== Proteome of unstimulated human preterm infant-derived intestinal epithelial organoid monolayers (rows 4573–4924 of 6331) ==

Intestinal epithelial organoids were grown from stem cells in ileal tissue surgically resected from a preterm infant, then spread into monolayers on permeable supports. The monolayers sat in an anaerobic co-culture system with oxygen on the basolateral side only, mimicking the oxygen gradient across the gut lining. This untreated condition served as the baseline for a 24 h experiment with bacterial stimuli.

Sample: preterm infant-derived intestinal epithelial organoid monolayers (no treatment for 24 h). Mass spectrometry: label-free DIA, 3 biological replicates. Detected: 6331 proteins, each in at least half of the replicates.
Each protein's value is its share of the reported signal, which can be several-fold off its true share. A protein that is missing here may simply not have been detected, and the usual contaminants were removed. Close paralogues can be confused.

4573. ARID1B [Q8NFD5]; 6.5 ppm
4574. HLCS [P50747]; 6.5 ppm
4575. CCDC120 [Q96HB5]; 6.5 ppm
4576. MTMR10 [Q9NXD2]; 6.5 ppm
4577. ATPAF1 [Q5TC12]; 6.5 ppm
4578. PTPN9 [P43378]; 6.5 ppm
4579. FXN [Q16595]; 6.5 ppm
4580. GCNT1 [Q02742]; 6.5 ppm
4581. POLR3E [Q9NVU0]; 6.5 ppm
4582. CADM4 [Q8NFZ8]; 6.5 ppm
4583. POGLUT3 [Q7Z4H8]; 6.5 ppm
4584. DUT [P33316]; 6.5 ppm
4585. CORO1A [P31146]; 6.4 ppm
4586. TNK1 [Q13470]; 6.4 ppm
4587. ANKMY2 [Q8IV38]; 6.4 ppm
4588. FOCAD [Q5VW36]; 6.4 ppm
4589. XAB2 [Q9HCS7]; 6.4 ppm
4590. AKAP8 [O43823]; 6.4 ppm
4591. TMEM63A [O94886]; 6.4 ppm
4592. PROCR [Q9UNN8]; 6.4 ppm
4593. PBRM1 [Q86U86]; 6.4 ppm
4594. UAP1L1 [Q3KQV9]; 6.4 ppm
4595. SLC35D2 [Q76EJ3]; 6.4 ppm
4596. PRP4K [Q13523]; 6.4 ppm
4597. PIGG [Q5H8A4]; 6.4 ppm
4598. CNKSR1 [Q969H4]; 6.4 ppm
4599. CLDND1 [Q9NY35]; 6.4 ppm
4600. APOL2 [Q9BQE5]; 6.4 ppm
4601. PARN [O95453]; 6.4 ppm
4602. RIN1 [Q13671]; 6.4 ppm
4603. SGK3 [Q96BR1]; 6.4 ppm
4604. FADS1 [O60427]; 6.4 ppm
4605. TGFB1 [P01137]; 6.4 ppm
4606. C15orf40 [Q8WUR7]; 6.4 ppm, found in 2 of 3
4607. GIT2 [Q14161]; 6.4 ppm
4608. TLN2 [Q9Y4G6]; 6.4 ppm
4609. PGAP4 [Q9BRR3]; 6.4 ppm
4610. ACAD11 [Q709F0]; 6.4 ppm
4611. SLC37A1 [P57057]; 6.4 ppm
4612. NGLY1 [Q96IV0]; 6.4 ppm
4613. TRIO [O75962]; 6.4 ppm
4614. AKTIP [Q9H8T0]; 6.3 ppm
4615. HELZ2 [Q9BYK8]; 6.3 ppm
4616. EOGT [Q5NDL2]; 6.3 ppm
4617. TRIP4 [Q15650]; 6.3 ppm
4618. PTRHD1 [Q6GMV3]; 6.3 ppm
4619. HIF1AN [Q9NWT6]; 6.3 ppm
4620. KPNA1 [P52294]; 6.3 ppm
4621. IGSF3 [O75054]; 6.3 ppm
4622. DYNLT3 [P51808]; 6.3 ppm
4623. ADCY6 [O43306]; 6.3 ppm
4624. TRIM5 [Q9C035]; 6.3 ppm
4625. RANBP9 [Q96S59]; 6.3 ppm
4626. GUF1 [Q8N442]; 6.3 ppm
4627. CPNE2 [Q96FN4]; 6.3 ppm
4628. RBM26 [Q5T8P6]; 6.3 ppm
4629. UNC13B [O14795]; 6.3 ppm
4630. RUFY1 [Q96T51]; 6.3 ppm
4631. NDUFAF7 [Q7L592]; 6.3 ppm
4632. FAM83G [A6ND36]; 6.3 ppm
4633. MYO9B [Q13459]; 6.3 ppm
4634. SPHK2 [Q9NRA0]; 6.3 ppm
4635. EED [O75530]; 6.2 ppm
4636. PLXNA2 [O75051]; 6.2 ppm
4637. UBE2H [P62256]; 6.2 ppm
4638. C11orf98 [E9PRG8]; 6.2 ppm
4639. MAP3K11 [Q16584]; 6.2 ppm
4640. THUMPD3 [Q9BV44]; 6.2 ppm
4641. POMGNT2 [Q8NAT1]; 6.2 ppm
4642. EXOG [Q9Y2C4]; 6.2 ppm
4643. IDNK [Q5T6J7]; 6.2 ppm
4644. DDX47 [Q9H0S4]; 6.2 ppm
4645. NDC1 [Q9BTX1]; 6.2 ppm
4646. POLB [P06746]; 6.2 ppm
4647. MACO1 [Q8N5G2]; 6.2 ppm
4648. MARVELD2 [Q8N4S9]; 6.2 ppm
4649. GRB10 [Q13322]; 6.2 ppm
4650. ACP5 [P13686]; 6.2 ppm
4651. CTCF [P49711]; 6.2 ppm
4652. PDSS1 [Q5T2R2]; 6.2 ppm
4653. TMEM222 [Q9H0R3]; 6.2 ppm
4654. TRIM38 [O00635]; 6.2 ppm
4655. FTSJ3 [Q8IY81]; 6.2 ppm
4656. SLC38A10 [Q9HBR0]; 6.2 ppm
4657. CMIP [Q8IY22]; 6.1 ppm
4658. MIGA1 [Q8NAN2]; 6.1 ppm
4659. APH1A [Q96BI3]; 6.1 ppm
4660. TPCN1 [Q9ULQ1]; 6.1 ppm
4661. AASDHPPT [Q9NRN7]; 6.1 ppm
4662. LIPH [Q8WWY8]; 6.1 ppm
4663. KIF13A [Q9H1H9]; 6.1 ppm
4664. RTN4IP1 [Q8WWV3]; 6.1 ppm
4665. WNK1 [Q9H4A3]; 6.1 ppm
4666. OAS3 [Q9Y6K5]; 6.1 ppm
4667. C11orf68 [Q9H3H3]; 6.1 ppm
4668. BRAP [Q7Z569]; 6.1 ppm
4669. CDC34 [P49427]; 6.1 ppm
4670. SLC35A4 [L0R6Q1]; 6.1 ppm
4671. COL6A1 [P12109]; 6.1 ppm
4672. DIP2A [Q14689]; 6.1 ppm
4673. GDAP1 [Q8TB36]; 6.1 ppm
4674. GPN1 [Q9HCN4]; 6.1 ppm
4675. ALKBH5 [Q6P6C2]; 6.1 ppm
4676. MANBA [O00462]; 6 ppm
4677. ARHGAP45 [Q92619]; 6 ppm
4678. WAPL [Q7Z5K2]; 6 ppm
4679. EXD2 [Q9NVH0]; 6 ppm
4680. EEIG1 [Q5T9C2]; 6 ppm
4681. HSPA13 [P48723]; 6 ppm
4682. WDR33 [Q9C0J8]; 6 ppm
4683. SLC20A2 [Q08357]; 6 ppm
4684. MARVELD3 [Q96A59]; 6 ppm
4685. GRB7 [Q14451]; 6 ppm
4686. RPL26L1 [Q9UNX3]; 6 ppm
4687. GRWD1 [Q9BQ67]; 6 ppm
4688. NF2 [P35240]; 6 ppm
4689. SERGEF [Q9UGK8]; 6 ppm
4690. GTF3C1 [Q12789]; 6 ppm
4691. PCID2 [Q5JVF3]; 6 ppm
4692. SLC25A52/SLC25A51 [Q3SY17]; 6 ppm
4693. EIF4E2 [O60573]; 6 ppm
4694. SLC40A1 [Q9NP59]; 6 ppm
4695. GAMT [Q14353]; 6 ppm
4696. GLMP [Q8WWB7]; 6 ppm
4697. ADGRF1 [Q5T601]; 6 ppm
4698. MFSD9 [Q8NBP5]; 6 ppm
4699. VPS39 [Q96JC1]; 6 ppm
4700. MDP1 [Q86V88]; 6 ppm
4701. RBCK1 [Q9BYM8]; 6 ppm
4702. PPP3R1 [P63098]; 6 ppm
4703. BAZ1B [Q9UIG0]; 6 ppm
4704. IRF9 [Q00978]; 6 ppm
4705. EXOSC4 [Q9NPD3]; 6 ppm
4706. LIPE [Q05469]; 6 ppm
4707. PPP1R11 [O60927]; 6 ppm
4708. DMXL2 [Q8TDJ6]; 6 ppm
4709. RBMS2 [Q15434]; 6 ppm
4710. TMEM51 [Q9NW97]; 6 ppm
4711. CHD1L [Q86WJ1]; 6 ppm
4712. UBE4B [O95155]; 5.9 ppm
4713. MPPE1 [Q53F39]; 5.9 ppm
4714. TRIM14 [Q14142]; 5.9 ppm
4715. AKAP10 [O43572]; 5.9 ppm
4716. MCL1 [Q07820]; 5.9 ppm
4717. CLCN2 [P51788]; 5.9 ppm
4718. SLC9A1 [P19634]; 5.9 ppm
4719. TBC1D20 [Q96BZ9]; 5.9 ppm
4720. PNPLA4 [P41247]; 5.9 ppm
4721. AFG2B [Q9BVQ7]; 5.9 ppm
4722. SNX33 [Q8WV41]; 5.9 ppm
4723. DMAC2 [Q9NW81]; 5.9 ppm
4724. GABARAP [O95166]; 5.9 ppm
4725. MINDY3 [Q9H8M7]; 5.9 ppm
4726. MAPK9 [P45984]; 5.9 ppm
4727. POGLUT1 [Q8NBL1]; 5.9 ppm
4728. NIPBL [Q6KC79]; 5.9 ppm
4729. MAN2B2 [Q9Y2E5]; 5.9 ppm
4730. UNC93B1 [Q9H1C4]; 5.9 ppm
4731. RRP12 [Q5JTH9]; 5.9 ppm
4732. TEC [P42680]; 5.9 ppm
4733. MAK16 [Q9BXY0]; 5.8 ppm
4734. RIOK3 [O14730]; 5.8 ppm
4735. PLXNB1 [O43157]; 5.8 ppm
4736. PEX13 [Q92968]; 5.8 ppm
4737. ALG13 [Q9NP73]; 5.8 ppm
4738. MIER1 [Q8N108]; 5.8 ppm
4739. SLC12A9 [Q9BXP2]; 5.8 ppm
4740. DIS3L2 [Q8IYB7]; 5.8 ppm
4741. POP1 [Q99575]; 5.8 ppm
4742. IL17RC [Q8NAC3]; 5.8 ppm
4743. ADNP [Q9H2P0]; 5.8 ppm
4744. RPTOR [Q8N122]; 5.8 ppm
4745. CTDP1 [Q9Y5B0]; 5.8 ppm
4746. RINT1 [Q6NUQ1]; 5.8 ppm
4747. EIF2D [P41214]; 5.8 ppm
4748. SMG8 [Q8ND04]; 5.8 ppm
4749. DNAJC21 [Q5F1R6]; 5.8 ppm
4750. INTS10 [Q9NVR2]; 5.8 ppm
4751. UBA52 [P62987]; 5.8 ppm
4752. KAT5 [Q92993]; 5.8 ppm, found in 2 of 3
4753. AKT1S1 [Q96B36]; 5.8 ppm
4754. QRICH1 [Q2TAL8]; 5.8 ppm
4755. GDPGP1 [Q6ZNW5]; 5.8 ppm
4756. RMC1 [Q96DM3]; 5.8 ppm
4757. FHIP1B [Q8N612]; 5.8 ppm
4758. FAS [P25445]; 5.8 ppm
4759. SRXN1 [Q9BYN0]; 5.7 ppm
4760. TRABD [Q9H4I3]; 5.7 ppm
4761. PDK2 [Q15119]; 5.7 ppm
4762. CDC40 [O60508]; 5.7 ppm
4763. RSRC2 [Q7L4I2]; 5.7 ppm
4764. AQR [O60306]; 5.7 ppm
4765. ANKRD13A [Q8IZ07]; 5.7 ppm
4766. POLR1A [O95602]; 5.7 ppm
4767. LIG4 [P49917]; 5.7 ppm
4768. AAR2 [Q9Y312]; 5.7 ppm
4769. SLC36A1 [Q7Z2H8]; 5.7 ppm
4770. RNF149 [Q8NC42]; 5.7 ppm
4771. ARL5A [Q9Y689]; 5.7 ppm
4772. CRABP2 [P29373]; 5.7 ppm
4773. ACHE [P22303]; 5.7 ppm
4774. INPP5K [Q9BT40]; 5.7 ppm
4775. MOCS2 [O96007]; 5.7 ppm
4776. PARVA [Q9NVD7]; 5.7 ppm
4777. MAPKAP1 [Q9BPZ7]; 5.7 ppm
4778. PPP1R3D [O95685]; 5.7 ppm
4779. INPPL1 [O15357]; 5.7 ppm
4780. SH3BP4 [Q9P0V3]; 5.6 ppm
4781. KCTD9 [Q7L273]; 5.6 ppm
4782. BAIAP2 [Q9UQB8]; 5.6 ppm
4783. NME6 [O75414]; 5.6 ppm
4784. RRS1 [Q15050]; 5.6 ppm
4785. MIGA2 [Q7L4E1]; 5.6 ppm
4786. DOK1 [Q99704]; 5.6 ppm
4787. POLG [P54098]; 5.6 ppm
4788. METTL14 [Q9HCE5]; 5.6 ppm
4789. ASB9 [Q96DX5]; 5.6 ppm
4790. ISY1 [Q9ULR0]; 5.6 ppm
4791. TAPT1 [Q6NXT6]; 5.6 ppm
4792. C18orf32 [Q8TCD1]; 5.6 ppm
4793. PLD2 [O14939]; 5.6 ppm
4794. LPIN3 [Q9BQK8]; 5.6 ppm
4795. RUNDC1 [Q96C34]; 5.6 ppm
4796. BCAP29 [Q9UHQ4]; 5.6 ppm
4797. PSMG2 [Q969U7]; 5.6 ppm
4798. TOE1 [Q96GM8]; 5.6 ppm
4799. SLC2A13 [Q96QE2]; 5.6 ppm
4800. MIOS [Q9NXC5]; 5.6 ppm
4801. POM121 [Q96HA1]; 5.6 ppm
4802. RING1 [Q06587]; 5.6 ppm
4803. IREB2 [P48200]; 5.6 ppm
4804. ARL15 [Q9NXU5]; 5.6 ppm
4805. PDLIM7 [Q9NR12]; 5.6 ppm
4806. SELENOW [P63302]; 5.6 ppm
4807. NCOR2 [Q9Y618]; 5.5 ppm
4808. TIMM22 [Q9Y584]; 5.5 ppm
4809. FBXO6 [Q9NRD1]; 5.5 ppm
4810. GRAMD4 [Q6IC98]; 5.5 ppm
4811. PIK3R2 [O00459]; 5.5 ppm
4812. BRIX1 [Q8TDN6]; 5.5 ppm
4813. TMEM82 [A0PJX8]; 5.5 ppm
4814. DCAF8 [Q5TAQ9]; 5.5 ppm
4815. POGZ [Q7Z3K3]; 5.5 ppm
4816. GPCPD1 [Q9NPB8]; 5.5 ppm
4817. ZNF687 [Q8N1G0]; 5.5 ppm
4818. RHBDD1 [Q8TEB9]; 5.5 ppm
4819. RFK [Q969G6]; 5.5 ppm
4820. PDRG1 [Q9NUG6]; 5.5 ppm
4821. FAM20B [O75063]; 5.5 ppm
4822. PTK6 [Q13882]; 5.5 ppm
4823. GTPBP4 [Q9BZE4]; 5.5 ppm
4824. ERBB2 [P04626]; 5.5 ppm
4825. TNFAIP2 [Q03169]; 5.5 ppm
4826. PEAK1 [Q9H792]; 5.5 ppm
4827. GOPC [Q9HD26]; 5.4 ppm
4828. MAP3K2 [Q9Y2U5]; 5.4 ppm
4829. EVI5 [O60447]; 5.4 ppm
4830. RNF128 [Q8TEB7]; 5.4 ppm
4831. DDX50 [Q9BQ39]; 5.4 ppm
4832. CTU2 [Q2VPK5]; 5.4 ppm
4833. POLR2I [P36954]; 5.4 ppm
4834. SLC7A1 [P30825]; 5.4 ppm
4835. EIF4E3 [Q8N5X7]; 5.4 ppm
4836. DDX41 [Q9UJV9]; 5.4 ppm
4837. ROGDI [Q9GZN7]; 5.4 ppm
4838. RABEP2 [Q9H5N1]; 5.4 ppm
4839. MARK3 [P27448]; 5.4 ppm
4840. HYCC2 [Q8IXS8]; 5.4 ppm
4841. EXOSC7 [Q15024]; 5.4 ppm
4842. FAM107B [Q9H098]; 5.4 ppm
4843. ELF3 [P78545]; 5.4 ppm
4844. PLEKHS1 [Q5SXH7]; 5.4 ppm
4845. HSDL1 [Q3SXM5]; 5.4 ppm
4846. TATDN3 [Q17R31]; 5.4 ppm
4847. UNC119 [Q13432]; 5.4 ppm
4848. TIMM29 [Q9BSF4]; 5.4 ppm
4849. PTDSS2 [Q9BVG9]; 5.4 ppm
4850. NDUFAF1 [Q9Y375]; 5.3 ppm
4851. UBR3 [Q6ZT12]; 5.3 ppm
4852. RSBN1 [Q5VWQ0]; 5.3 ppm
4853. DOHH [Q9BU89]; 5.3 ppm
4854. POU2F1 [P14859]; 5.3 ppm
4855. RBFOX2 [O43251]; 5.3 ppm
4856. ATP9A [O75110]; 5.3 ppm
4857. THBS1 [P07996]; 5.3 ppm
4858. OMA1 [Q96E52]; 5.3 ppm
4859. LLGL1 [Q15334]; 5.3 ppm
4860. GTF2F1 [P35269]; 5.3 ppm
4861. DTNBP1 [Q96EV8]; 5.3 ppm
4862. URGCP [Q8TCY9]; 5.3 ppm
4863. RALBP1 [Q15311]; 5.3 ppm
4864. NAA30 [Q147X3]; 5.3 ppm
4865. NUBPL [Q8TB37]; 5.3 ppm
4866. DIPK2A [Q8NDZ4]; 5.3 ppm
4867. CLDN23 [Q96B33]; 5.3 ppm
4868. GDPD2 [Q9HCC8]; 5.3 ppm
4869. TCN2 [P20062]; 5.3 ppm
4870. TERF2IP [Q9NYB0]; 5.3 ppm
4871. LDLRAP1 [Q5SW96]; 5.3 ppm
4872. CDK2 [P24941]; 5.2 ppm
4873. TSC1 [Q92574]; 5.2 ppm
4874. CHD2 [O14647]; 5.2 ppm
4875. SLC16A4 [O15374]; 5.2 ppm
4876. QSOX2 [Q6ZRP7]; 5.2 ppm
4877. STRIP2 [Q9ULQ0]; 5.2 ppm
4878. NOP9 [Q86U38]; 5.2 ppm
4879. CIAO2B [Q9Y3D0]; 5.2 ppm
4880. MRPL33 [O75394]; 5.2 ppm
4881. CNEP1R1 [Q8N9A8]; 5.2 ppm
4882. EXOC6 [Q8TAG9]; 5.2 ppm
4883. ALDH1A3 [P47895]; 5.2 ppm
4884. ZFYVE1 [Q9HBF4]; 5.2 ppm
4885. EXOSC10 [Q01780]; 5.2 ppm
4886. GSTCD [Q8NEC7]; 5.2 ppm
4887. SORBS1 [Q9BX66]; 5.2 ppm
4888. DDHD2 [O94830]; 5.2 ppm
4889. SORBS3 [O60504]; 5.2 ppm
4890. KDM2A [Q9Y2K7]; 5.2 ppm
4891. SLC27A3 [Q5K4L6]; 5.2 ppm
4892. TEFM [Q96QE5]; 5.2 ppm
4893. PXMP4 [Q9Y6I8]; 5.2 ppm
4894. SULF2 [Q8IWU5]; 5.2 ppm
4895. FRMD5 [Q7Z6J6]; 5.2 ppm
4896. PIN4 [Q9Y237]; 5.2 ppm
4897. SH2D4A [Q9H788]; 5.2 ppm
4898. RAMAC [Q9BTL3]; 5.2 ppm
4899. SPIN1 [Q9Y657]; 5.2 ppm
4900. RAVER2 [Q9HCJ3]; 5.2 ppm
4901. GNG5 [P63218]; 5.1 ppm
4902. CCDC68 [Q9H2F9]; 5.1 ppm
4903. DYM [Q7RTS9]; 5.1 ppm
4904. SLC30A10 [Q6XR72]; 5.1 ppm
4905. INTS11 [Q5TA45]; 5.1 ppm
4906. PLEKHA3 [Q9HB20]; 5.1 ppm
4907. RRP1B [Q14684]; 5.1 ppm
4908. RFC2 [P35250]; 5.1 ppm
4909. SENP3 [Q9H4L4]; 5.1 ppm
4910. SPG21 [Q9NZD8]; 5.1 ppm
4911. EARS2 [Q5JPH6]; 5.1 ppm
4912. WDR12 [Q9GZL7]; 5.1 ppm
4913. FAT1 [Q14517]; 5.1 ppm
4914. PDZD8 [Q8NEN9]; 5.1 ppm
4915. RNLS [Q5VYX0]; 5.1 ppm
4916. CDKN1B [P46527]; 5.1 ppm
4917. GTF2B [Q00403]; 5.1 ppm
4918. DNTTIP1 [Q9H147]; 5.1 ppm
4919. ABCF2 [Q9UG63]; 5.1 ppm
4920. PPIP5K1 [Q6PFW1]; 5.1 ppm
4921. POLD1 [P28340]; 5.1 ppm
4922. MED1 [Q15648]; 5.1 ppm
4923. RICTOR [Q6R327]; 5.1 ppm
4924. NDUFAB1 [O14561]; 5.1 ppm